Title: PA14_70930 (Putative long-chain acyl-CoA thioester hydrolase), Pseudomonas aeruginosa [A0A0H2ZJ67]

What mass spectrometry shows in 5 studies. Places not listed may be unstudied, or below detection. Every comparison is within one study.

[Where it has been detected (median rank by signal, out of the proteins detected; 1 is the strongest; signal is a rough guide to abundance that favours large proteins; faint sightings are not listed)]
• cultured cells	#1100 of 2600 (4 studies, 590 to 1400)
• pellicle biofilm	#1000 of 1800 (1 study)

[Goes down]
• Pseudomonas aeruginosa PA14 liquid cultures; 3 h vs 1 h of growth: 1.8-fold (n=4)